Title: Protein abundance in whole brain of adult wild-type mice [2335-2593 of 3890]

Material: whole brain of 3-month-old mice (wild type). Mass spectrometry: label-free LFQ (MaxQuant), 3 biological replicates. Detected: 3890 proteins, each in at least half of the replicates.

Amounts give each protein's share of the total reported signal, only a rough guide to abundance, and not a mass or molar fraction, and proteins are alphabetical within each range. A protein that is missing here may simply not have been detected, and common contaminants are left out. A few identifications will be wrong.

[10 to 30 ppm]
- ATP-binding cassette sub-family F member 2 (Abcf2) [Q99LE6]
- Acetyl-CoA carboxylase 1 (Acaca) [Q5SWU9]
- Aggrecan core protein (Acan) [Q61282]
- Arf-GAP with coiled-coil, ANK repeat and PH domain-containing protein 2 (Acap2) [Q6ZQK5]
- Acyl-CoA-binding domain-containing protein 6 (Acbd6) [Q9D061]
- Apoptotic chromatin condensation inducer in the nucleus (Acin1) [Q9JIX8]
- Acyl-coenzyme A thioesterase 1 (Acot1) [O55137]
- Malonate--CoA ligase ACSF3, mitochondrial (Acsf3) [Q3URE1]
- Actin-like protein 6B (Actl6b) [Q99MR0]
- Aminoacylase-1 (Acy1) [Q99JW2]
- 2-aminoethanethiol dioxygenase (Ado) [Q6PDY2]
- ADP-ribosylhydrolase ARH3 (Adprs) [Q8CG72]
- Proteasomal ubiquitin receptor ADRM1 (Adrm1) [Q9JKV1]
- Arf-GAP with GTPase, ANK repeat and PH domain-containing protein 1 (Agap1) [Q8BXK8]
- Arf-GAP domain and FG repeat-containing protein 2 (Agfg2) [Q80WC7]
- 1-acyl-sn-glycerol-3-phosphate acyltransferase gamma (Agpat3) [Q9D517]
- RAC-gamma serine/threonine-protein kinase (Akt3) [Q9WUA6]
- APC membrane recruitment protein 2 (Amer2) [Q8CCJ4]
- Rabankyrin-5 (Ankfy1) [Q810B6]
- Acidic leucine-rich nuclear phosphoprotein 32 family member B (Anp32b) [Q9EST5]
- AP-1 complex subunit sigma-1A (Ap1s1) [P61967]
- Amyloid beta precursor protein binding family B member 1 (Apbb1) [Q9QXJ1]
- DNA repair nuclease/redox regulator APEX1 (Apex1) [P28352]
- Amyloid beta precursor like protein 2 (Aplp2) [Q06335]
- Adenine phosphoribosyltransferase (Aprt) [P08030]
- Rho guanine nucleotide exchange factor 12 (Arhgef12) [Q8R4H2]
- ADP-ribosylation factor-like protein 8B (Arl8b) [Q9CQW2]
- Damage-control phosphatase ARMT1 (Armt1) [A6H630]
- Arpin (Arpin) [Q9D0A3]
- Arf-GAP with SH3 domain, ANK repeat and PH domain-containing protein 2 (Asap2) [Q7SIG6]
- Argininosuccinate lyase (Asl) [Q91YI0]
- Alpha-tubulin N-acetyltransferase 1 (Atat1) [Q8K341]
- Sarcoplasmic/endoplasmic reticulum calcium ATPase 3 (Atp2a3) [Q64518]
- 2-oxoisovalerate dehydrogenase subunit beta, mitochondrial (Bckdhb) [Q6P3A8]
- UPF0696 protein C11orf68 homolog (Bles03) [Q8VD62]
- BTB/POZ domain-containing protein 8 (Btbd8) [D3YUB6]
- Voltage-dependent calcium channel gamma-3 subunit (Cacng3) [Q9JJV5]
- Histone-arginine methyltransferase CARM1 (Carm1) [Q9WVG6]
- Capping protein, Arp2/3 and myosin-I linker protein 2 (Carmil2) [Q3V3V9]
- Coiled-coil domain-containing protein 177 (Ccdc177) [Q3UHB8]
- PAT complex subunit CCDC47 (Ccdc47) [Q9D024]
- Coiled-coil domain-containing protein 92 (Ccdc92) [Q8VDN4]
- Centriole, cilia and spindle-associated protein (Ccsap) [Q8QZT2]
- ADP-ribosyl cyclase/cyclic ADP-ribose hydrolase 1 (Cd38) [P56528]
- CD99 antigen-like protein 2 (Cd99l2) [Q8BIF0]
- Carboxylesterase 1C (Ces1c) [P23953]
- Cilia- and flagella-associated protein 36 (Cfap36) [Q8C6E0]
- Coiled-coil-helix-coiled-coil-helix domain-containing protein 2 (Chchd2) [Q9D1L0]
- Mitochondrial intermembrane space import and assembly protein 40 (Chchd4) [Q8VEA4]
- Chloride intracellular channel protein 1 (Clic1) [Q9Z1Q5]
- Clathrin interactor 1 (Clint1) [Q99KN9]
- Clavesin-1 (Clvs1) [Q9D4C9]
- Cytochrome c oxidase assembly factor 3 homolog, mitochondrial (Coa3) [Q9D2R6]
- Collagen alpha-2(IV) chain (Col4a2) [P08122]
- Cleavage and polyadenylation specificity factor subunit 7 (Cpsf7) [Q8BTV2]
- Protein disulfide isomerase Creld1 (Creld1) [Q91XD7]
- Cysteine-rich protein 1 (Crip1) [P63254]
- Lambda-crystallin homolog (Cryl1) [Q99KP3]
- CTP synthase 1 (Ctps1) [P70698]
- Procathepsin L (Ctsl) [P06797]
- Cytohesin-2 (Cyth2/Cyth3) [P63034]
- Protein D430041D05Rik (D430041D05Rik) [D3YZ21]
- Disheveled-associated activator of morphogenesis 1 (Daam1) [Q8BPM0]
- Dystroglycan 1 (Dag1) [Q62165]
- DDB1- and CUL4-associated factor 7 (Dcaf7) [P61963]
- DCN1-like protein 1 (Dcun1d1) [Q9QZ73]
- Protein DDI1 homolog 2 (Ddi2) [A2ADY9]
- Trans-1,2-dihydrobenzene-1,2-diol dehydrogenase (Dhdh) [Q9DBB8]
- Disco-interacting protein 2 homolog A (Dip2a) [Q8BWT5]
- Dip2c protein (Dip2c) [B2RQ71]
- ATP synthase subunit s, mitochondrial (Dmac2l) [Q9CRA7]
- DnaJ homolog subfamily A member 4 (Dnaja4) [Q9JMC3]
- DnaJ homolog subfamily B member 2 (Dnajb2) [Q9QYI5]
- DnaJ homolog subfamily B member 6 (Dnajb6) [O54946]
- DnaJ homolog subfamily C member 3 (Dnajc3) [Q91YW3]
- Dynein axonemal light chain 1 (Dnal1) [Q05A62]
- Dedicator of cytokinesis protein 9 (Dock9) [Q8BIK4]
- Ephrin-B3 (Efnb3) [O35393]
- EH domain-containing protein 4 (Ehd4) [Q9EQP2]
- Eukaryotic translation initiation factor 3 subunit K (Eif3k) [Q9DBZ5]
- Engulfment and cell motility protein 2 (Elmo2) [Q8BHL5]
- ELMO domain-containing protein 1 (Elmod1) [Q3V1U8]
- ER membrane protein complex subunit 2 (Emc2) [Q9CRD2]
- ER membrane protein complex subunit 8 (Emc8) [O70378]
- Emerin (Emd) [O08579]
- Protein enabled homolog (Enah) [Q03173]
- Band 4.1-like protein 1 (Epb4.1l1) [E9PV14]
- ERO1-like protein alpha (Ero1a) [Q8R180]
- 40-kDa huntingtin-associated protein (F8a1) [Q00558]
- Protein FAM210A (Fam210a) [Q8BGY7]
- FAD synthase (Flad1) [Q8R123]
- FUN14 domain-containing protein 2 (Fundc2) [Q9D6K8]
- RNA-binding protein FXR1 (Fxr1) [Q61584]
- RNA-binding protein FXR2 (Fxr2) [Q9WVR4]
- Ras GTPase-activating protein-binding protein 1 (G3bp1) [P97855]
- Galactokinase (Galk1) [Q9R0N0]
- 1,4-alpha-glucan-branching enzyme (Gbe1) [Q9D6Y9]
- GRIP and coiled-coil domain-containing protein 2 (Gcc2) [Q8CHG3]
- GDP-L-fucose synthase (Gfus) [P23591]
- Golgi phosphoprotein 3 (Golph3) [Q9CRA5]
- Glutathione S-transferase theta-1 (Gstt1) [Q64471]
- GTP-binding protein 1 (Gtpbp1) [O08582]
- Histone H1.5 (H1-5) [P43276]
- Host cell factor 1 (Hcfc1) [Q61191]
- Potassium/sodium hyperpolarization-activated cyclic nucleotide-gated channel 1 (Hcn1/Hcn4) [O88704]
- Heme-binding protein 1 (Hebp1) [Q9R257]
- High mobility group protein HMG-I/HMG-Y (Hmga1) [P17095]
- Heterogeneous nuclear ribonucleoprotein U-like protein 1 (Hnrnpul1) [Q8VDM6]
- (3R)-3-hydroxyacyl-CoA dehydrogenase (Hsd17b8) [P50171]
- Iron-sulfur cluster assembly factor IBA57, mitochondrial (Iba57) [Q8CAK1]
- Immunoglobulin superfamily member 21 (Igsf21) [Q7TNR6]
- Inosine-5'-monophosphate dehydrogenase 2 (Impdh2) [P24547]
- Importin-4 (Ipo4) [Q8VI75]
- Iron-sulfur cluster assembly 2 homolog, mitochondrial (Isca2) [Q9DCB8]
- T-cell immunomodulatory protein (Itfg1) [Q99KW9]
- Integral membrane protein 2B (Itm2b) [O89051]
- Junctional adhesion molecule C (Jam3) [Q9D8B7]
- Junction plakoglobin (Jup) [Q02257]
- Kalirin (Kalrn) [A2CG49]
- Potassium voltage-gated channel subfamily A member 1 (Kcna1) [P16388]
- Kinesin-associated protein 3 (Kifap3) [P70188]
- Ragulator complex protein LAMTOR1 (Lamtor1) [Q9CQ22]
- Ragulator complex protein LAMTOR3 (Lamtor3) [O88653]
- La-related protein 1 (Larp1) [Q6ZQ58]
- Phospholysine phosphohistidine inorganic pyrophosphate phosphatase (Lhpp) [Q9D7I5]
- Protein ERGIC-53 (Lman1) [Q9D0F3]
- Leucyl-cystinyl aminopeptidase (Lnpep) [Q8C129]
- Endoplasmic reticulum junction formation protein lunapark (Lnpk) [Q7TQ95]
- U6 snRNA-associated Sm-like protein LSm2 (Lsm2) [O35900]
- U6 snRNA-associated Sm-like protein LSm6 (Lsm6) [P62313]
- U6 snRNA-associated Sm-like protein LSm8 (Lsm8) [Q6ZWM4]
- Cation-dependent mannose-6-phosphate receptor (M6pr) [P24668]
- Membrane-associated guanylate kinase, WW and PDZ domain-containing protein 1 (Magi1) [Q6RHR9]
- MAP/microtubule affinity-regulating kinase 3 (Mark3) [Q03141]
- Membrane-bound acylglycerophosphatidylinositol O-acyltransferase MBOAT7 (Mboat7) [Q8CHK3]
- Methionine aminopeptidase 1 (Metap1) [Q8BP48]
- Migration and invasion enhancer 1 (Mien1) [Q9CQ86]
- Protein MIX23 (Mix23) [Q8R3Q6]
- Target of rapamycin complex subunit LST8 (Mlst8) [Q9DCJ1]
- Adenylyltransferase and sulfurtransferase MOCS3 (Mocs3) [A2BDX3]
- Mitochondrial pyruvate carrier 1 (Mpc1) [P63030]
- Myosin phosphatase Rho-interacting protein (Mprip) [P97434]
- Large ribosomal subunit protein bL12m (Mrpl12) [Q9DB15]
- RNA-binding protein Musashi homolog 2 (Msi2) [Q920Q6]
- Phosphatidylinositol-3,5-bisphosphate 3-phosphatase MTMR2 (Mtmr2) [Q9Z2D1]
- Murinoglobulin-1 (Mug1) [P28665]
- Myosin light chain 1/3, skeletal muscle isoform (Myl1/Myl3) [P05977]
- Myosin light chain kinase, smooth muscle (Mylk) [Q6PDN3]
- Nucleosome assembly protein 1-like 5 (Nap1l5) [Q9JJF0]
- Nectin-1 (Nectin1) [Q9JKF6]
- Nidogen-1 (Nid1) [P10493]
- Nucleolar protein 58 (Nop58) [Q6DFW4]
- Cytosolic 5'-nucleotidase 3A (Nt5c3a) [Q9D020]
- Osteoclast-stimulating factor 1 (Ostf1) [Q62422]
- Serine/threonine-protein kinase OSR1 (Oxsr1) [Q6P9R2]
- Peptidyl-glycine alpha-amidating monooxygenase (Pam) [P97467]
- 3',5'-cyclic-AMP phosphodiesterase 4D (Pde4d) [Q01063]
- Retinal rod rhodopsin-sensitive cGMP 3',5'-cyclic phosphodiesterase subunit delta (Pde6d) [O55057]
- Peroxisomal membrane protein PEX14 (Pex14) [Q9R0A0]
- Peroxisomal biogenesis factor 19 (Pex19) [Q8VCI5]
- Prefoldin subunit 4 (Pfdn4) [E9Q6U4]
- 6-phosphofructo-2-kinase/fructose-2,6-bisphosphatase 2 (Pfkfb2) [P70265]
- Phosphoacetylglucosamine mutase (Pgm3) [Q9CYR6]
- Phagosome assembly factor 1 (Phaf1) [Q922R1]
- GPI-anchor transamidase component PIGS (Pigs) [Q6PD26]
- Phosphoinositide 3-kinase regulatory subunit 4 (Pik3r4) [Q8VD65]
- Phospholipid phosphatase-related protein type 4 (Plppr4) [Q7TME0]
- Liprin-alpha-2 (Ppfia2) [Q8BSS9]
- Protein phosphatase 1B (Ppm1b) [P36993]
- Serine/threonine-protein phosphatase 2A 56 kDa regulatory subunit beta isoform (Ppp2r5b) [Q6PD28]
- Protein phosphatase PTC7 homolog (Pptc7) [Q6NVE9]
- PRA1 family protein 2 (Praf2) [Q9JIG8]
- Phosphatidylinositol 3,4,5-trisphosphate-dependent Rac exchanger 1 protein (Prex1) [Q69ZK0]
- 5'-AMP-activated protein kinase catalytic subunit alpha-1 (Prkaa1) [Q5EG47]
- 5'-AMP-activated protein kinase subunit gamma-1 (Prkag1) [O54950]
- Protein arginine N-methyltransferase 8 (Prmt8) [Q6PAK3]
- Proline-rich transmembrane protein 3 (Prrt3) [Q6PE13]
- Protein prune homolog 2 (Prune2) [Q52KR3]
- 26S proteasome non-ATPase regulatory subunit 9 (Psmd9) [Q9CR00]
- Phosphatidylinositol 3,4,5-trisphosphate 3-phosphatase and dual-specificity protein phosphatase PTEN (Pten) [O08586]
- Focal adhesion kinase 1 (Ptk2) [P34152]
- Tyrosine-protein phosphatase non-receptor type 9 (Ptpn9) [O35239]
- Queuosine 5'-phosphate N-glycosylase/hydrolase (QNG1) [G3X8U3]
- Ras-related protein Rab-23 (Rab23) [P35288]
- Ras-related protein Rab-31 (Rab31) [Q921E2]
- Ras-related protein Rab-33B (Rab33b) [O35963]
- Rab GTPase-activating protein 1 (Rabgap1) [A2AWA9]
- Ral GTPase-activating protein subunit beta (Ralgapb) [Q8BQZ4]
- RNA-binding protein Raly (Raly) [Q64012]
- Protein Rasa1 (Rasa1) [E9PYG6]
- Ras GTPase-activating protein 3 (Rasa3) [Q60790]
- RNA binding protein fox-1 homolog 1 (Rbfox1) [Q9JJ43]
- E3 ubiquitin-protein ligase RBX1 (Rbx1) [P62878]
- Receptor expression-enhancing protein 2 (Reep2) [Q8VCD6]
- RalBP1-associated Eps domain-containing protein 1 (Reps1) [O54916]
- Regulator of G-protein signaling 17 (Rgs17) [Q9QZB0]
- Roundabout homolog 1 (Robo1) [O89026]
- Ribosomal protein eL22-like 1 (Rpl22l1) [Q9D7S7]
- Large ribosomal subunit protein eL29 (Rpl29) [P47915]
- Regulatory-associated protein of mTOR (Rptor) [Q8K4Q0]
- RUN domain-containing protein 3A (Rundc3a) [O08576]
- RWD domain-containing protein 1 (Rwdd1) [Q9CQK7]
- Secretogranin-3 (Scg3) [P47867]
- Selenoprotein M (Selenom) [Q8VHC3]
- Semaphorin-4A (Sema4a) [Q62178]
- Semaphorin-7A (Sema7a) [Q9QUR8]
- Selenide, water dikinase 1 (Sephs1) [Q8BH69]
- Serpin H1 (Serpinh1) [P19324]
- Monocarboxylate transporter 1 (Slc16a1) [P53986]
- Long-chain fatty acid transport protein 1 (Slc27a1) [Q60714]
- Proton-coupled zinc antiporter SLC30A9, mitochondrial (Slc30a9) [Q5IRJ6]
- Electroneutral sodium bicarbonate exchanger 1 (Slc4a8) [Q8JZR6]
- Small acidic protein (Smap) [Q9R0P4]
- Sphingomyelin phosphodiesterase 3 (Smpd3) [Q9JJY3]
- WD40 repeat-containing protein SMU1 (Smu1) [Q3UKJ7]
- U5 small nuclear ribonucleoprotein 40 kDa protein (Snrnp40) [Q6PE01]
- U1 small nuclear ribonucleoprotein A (Snrpa) [Q62189]
- U1 small nuclear ribonucleoprotein C (Snrpc) [Q62241]
- Small nuclear ribonucleoprotein F (Snrpf) [P62307]
- Cytospin-B (Specc1) [Q5SXY1]
- Serine/arginine repetitive matrix protein 2 (Srrm2) [Q8BTI8]
- Serine/arginine-rich splicing factor 10 (Srsf10) [Q9R0U0]
- Synaptoporin (Synpr) [Q8BGN8]
- Translational activator of cytochrome c oxidase 1 (Taco1) [Q8K0Z7]
- Threonine--tRNA ligase 2, cytoplasmic (Tars3) [Q8BLY2]
- TBC1 domain family member 17 (Tbc1d17) [Q8BYH7]
- T-complex protein 11-like protein 1 (Tcp11l1) [Q8BTG3]
- THO complex subunit 2 (Thoc2) [B1AZI6]
- Fructose-2,6-bisphosphatase TIGAR (Tigar) [Q8BZA9]
- Mitochondrial import inner membrane translocase subunit Tim8 B (Timm8b) [P62077]
- Tubulointerstitial nephritis antigen-like (Tinagl1) [Q99JR5]
- Transmembrane 9 superfamily member 3 (Tm9sf3) [Q9ET30]
- Transmembrane emp24 domain-containing protein 9 (Tmed9) [Q99KF1]
- Protein Tmem132b (Tmem132b) [F7BAB2]
- Tropomodulin-1 (Tmod1) [P49813]
- Tenascin (Tnc) [Q80YX1]
- 182 kDa tankyrase-1-binding protein (Tnks1bp1) [P58871]
- Tensin-3 (Tns3) [Q5SSZ5]
- DNA topoisomerase 2-beta (Top2b) [Q64511]
- Trafficking protein particle complex subunit 2 (Trappc2) [Q9CQP2]
- Trafficking protein particle complex subunit 5 (Trappc5) [Q9CQA1]
- Trafficking protein particle complex subunit 6B (Trappc6b) [Q9D289]
- E3 ubiquitin-protein ligase TRIM32 (Trim32) [Q8CH72]
- Tetratricopeptide repeat protein 1 (Ttc1) [Q91Z38]
- Protein tweety homolog 3 (Ttyh3) [Q6P5F7]
- Ubiquitin-conjugating enzyme E2 variant 1 (Ube2v1) [Q9CZY3]
- Uroporphyrinogen decarboxylase (Urod) [P70697]
- Ubiquitin carboxyl-terminal hydrolase 11 (Usp11) [Q99K46]
- Ubiquitin carboxyl-terminal hydrolase 24 (Usp24) [B1AY13]
- Ubiquitin carboxyl-terminal hydrolase 4 (Usp4) [P35123]
- Protein Vps13d (Vps13d) [B1ART1]
- Vacuolar protein sorting-associated protein 28 homolog (Vps28) [Q9D1C8]
- Vacuolar protein sorting-associated protein 33A (Vps33a) [Q9D2N9]
- Vacuolar protein-sorting-associated protein 36 (Vps36) [Q91XD6]
- Vacuolar protein sorting-associated protein 52 homolog (Vps52) [Q8C754]
- von Willebrand factor A domain-containing protein 5A (Vwa5a) [Q99KC8]
- WASH complex subunit 5 (Washc5) [Q8C2E7]
- WD repeat domain phosphoinositide-interacting protein 2 (Wipi2) [Q80W47]
- Serine/threonine-protein kinase WNK2 (Wnk2) [Q3UH66]